== T-complex protein 1 subunit theta (CCT8) in Drosophila melanogaster [Q7K3J0] ==

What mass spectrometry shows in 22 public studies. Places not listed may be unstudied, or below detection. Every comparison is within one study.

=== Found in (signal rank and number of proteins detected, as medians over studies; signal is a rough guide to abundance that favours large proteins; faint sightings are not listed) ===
embryo [rank 35 of 1600 (1 study)]
S2R+ cells [rank 74 of 4200 (1 study)]
S2 cells (Drosophila melanogaster with Cricket paralysis virus) [rank 50 of 1400 (1 study)]
S2 cells [rank 52 of 1400 (1 study)]
testis [rank 170 of 5700 (1 study)]
trachea [rank 98 of 700 (1 study)]
prepupa [rank 630 of 6900 (1 study)]
flight muscle [rank 370 of 2200 (1 study)]
larva [rank 620 of 5100 (2 studies, 510 to 740)]
midgut [rank 410 of 1400 (3 studies, 410 to 440)]
whole body [rank 810 of 4300 (2 studies, 720 to 890)]
head [rank 960 of 5300 (3 studies, 590 to 990)]

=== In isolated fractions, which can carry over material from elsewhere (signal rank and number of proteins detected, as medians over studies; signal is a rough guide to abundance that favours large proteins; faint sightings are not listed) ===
L2-4 cells, cytoplasm [rank 100 of 3300 (1 study)]
L2-4 cells, soluble nuclear extract [rank 140 of 3800 (1 study)]
L2-4 cells, membranes [rank 140 of 3900 (1 study)]
L2-4 cells, chromatin [rank 170 of 3400 (1 study)]
brain, mitochondria [rank 340 of 2000 (1 study)]
L2-4 cells, final pellet [rank 450 of 3300 (1 study)]
S2 cells, lipid droplets [rank 820 of 4100 (1 study)]
Kc167 cells, nucleus [rank 900 of 3600 (1 study)]
embryo, nucleus [rank 990 of 3600 (1 study)]

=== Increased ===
P. entomophila infection (16 h) vs uninfected [dissected guts of adult male Drosophila melanogaster]: 1.7x (n=5)
P. entomophila infection (16 h) vs uninfected [dissected guts of adult female Drosophila melanogaster]: 2.5x (n=5)

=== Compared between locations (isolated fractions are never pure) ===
jump muscle vs flight muscle [Drosophila melanogaster]: 1.5x higher (n=2)

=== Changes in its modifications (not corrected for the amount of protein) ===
K214 SUMOylation (diGly remnant on lysine) (Q7K3J0): 6xHis-SUMO-TR pull-down vs wild-type control pull-down [ovaries of adult Drosophila melanogaster, Ni-affinity purified and K-GG enriched]: quantified only in His-SUMO (n=3)